## rpl-36A (Large ribosomal subunit protein eL42), Caenorhabditis elegans

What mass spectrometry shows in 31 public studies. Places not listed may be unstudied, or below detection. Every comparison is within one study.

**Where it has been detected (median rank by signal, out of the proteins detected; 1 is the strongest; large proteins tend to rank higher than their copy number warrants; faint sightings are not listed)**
- L4 larva | #160 of 6000 (1 study)
- whole body | #230 of 5100 (8 studies, middle half 150 to 340)
- adult worm | #160 of 2100 (1 study)
- gonad | #200 of 2700 (1 study)
- whole organism | #260 of 3800 (7 studies, 67 to 1200)
- embryo | #190 of 1900 (1 study)
- whole animal | #360 of 4700 (4 studies, 200 to 1100)
- gravid adult | #320 of 3400 (1 study)
- young adult | #430 of 4900 (3 studies, 400 to 1300)
- larva | #370 of 3300 (1 study)
- intestine | #300 of 1800 (1 study)
- whole worm | #340 of 1400 (1 study)
- germline | #260 of 720 (1 study)
- dauer larva | #1300 of 3100 (1 study)

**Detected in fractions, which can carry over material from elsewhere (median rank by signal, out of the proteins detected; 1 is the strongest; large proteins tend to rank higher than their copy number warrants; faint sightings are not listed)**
- L4 larva, mitochondria | #67 of 5900 (1 study)
- whole animal, polysomes | #140 of 2900 (1 study)
- whole animal, insoluble fraction | #340 of 3900 (1 study)
- whole-animal lysate, soluble fraction | #480 of 4000 (1 study)
- whole-animal lysate, insoluble fraction | #440 of 2700 (1 study)

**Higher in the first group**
- whole daf-2(e1370) mutant Caenorhabditis elegans larvae | L3 larvae (exiting dauer) vs dauer larvae | 10× (n=3)
- insoluble fraction of lysate from non-synchronized hsp-17 deletion Caenorhabditis elegans heated at 37 °C | added Hsp16.2 vs no added chaperone | 4.7× (n=4)

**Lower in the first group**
- single whole adult Caenorhabditis elegans worms | adult day 10 vs adult day 1 | 2.5× (n=10)
- single whole adult Caenorhabditis elegans worms | adult day 5 vs adult day 1 | 3.4× (n=11)
- soluble fraction of lysate from non-synchronized hsp-17 deletion Caenorhabditis elegans heated at 37 °C | added Hsp17 vs no added chaperone | 1.7× (n=4)
- whole adult C. elegans worms | day 5 vs day 1 of adulthood, wild type | 2.3× (n=4)
- whole adult C. elegans worms | day 15 vs day 1 of adulthood, wild type | 5.4× (n=4)
- whole adult Caenorhabditis elegans worms fed E. coli HT115 | adult day 12 vs adult day 2, both control RNAi | 2.3× (n=5)
- young adult Caenorhabditis elegans worms | vhl-1(ok161) mutant vs wild type | 6.2× (n=3)

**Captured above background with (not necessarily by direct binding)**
- anti-GFP immunoprecipitates from Caenorhabditis elegans animals | ENDU-2::EGFP pull-down vs control pull-down | quantified only in ENDU-2 IP (n=2)